**Plod, Procollagen-lysine,2-oxoglutarate 5-dioxygenase in Drosophila melanogaster [Q9VTH0]**

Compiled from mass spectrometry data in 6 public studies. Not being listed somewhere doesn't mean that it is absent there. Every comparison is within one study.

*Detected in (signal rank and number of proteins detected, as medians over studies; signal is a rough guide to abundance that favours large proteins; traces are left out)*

larva [rank 1500 of 5100 (2 studies, 1200 to 1700)]
flight muscle [rank 1200 of 2200 (1 study)]
prepupa [rank 2200 of 6900 (1 study)]
whole body [rank 1800 of 3100 (1 study)]
testis [rank 2900 of 5700 (1 study)]

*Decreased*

fat body of third instar Drosophila melanogaster larvae; POLγ exonuclease-deficient mtDNA mutator vs tamas wild-type control: 1.6-fold (n=4)

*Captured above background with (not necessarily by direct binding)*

NeutrAvidin pull-downs of biotinylated proteins from fat body of Drosophila melanogaster larvae 6 h after wing imaginal disc ablation; Golgi Mgat2-TurboID vs cytosolic V5-TurboID labeling: 3.9-fold (n=3)
NeutrAvidin pull-downs of biotinylated proteins from fat body of Drosophila melanogaster larvae 6 h after wing imaginal disc ablation; ER BirA*G3-ER vs cytosolic V5-TurboID labeling: 12-fold (n=3)
NeutrAvidin pull-downs of biotinylated proteins from fat body of Drosophila melanogaster larvae 6 h after wing imaginal disc ablation; Golgi Mgat2-TurboID vs lacZ without TurboID: quantified only in Golgi Mgat2-TurboID (n=3)
NeutrAvidin pull-downs of biotinylated proteins from fat body of Drosophila melanogaster larvae 6 h after wing imaginal disc ablation; cytosolic V5-TurboID vs lacZ without TurboID: quantified only in cytosolic V5-TurboID (n=3)
NeutrAvidin pull-downs of biotinylated proteins from fat body of non-ablated Drosophila melanogaster larvae, sampled at the 6 h time point; Golgi Mgat2-TurboID vs lacZ without TurboID: 4.3-fold (n=3)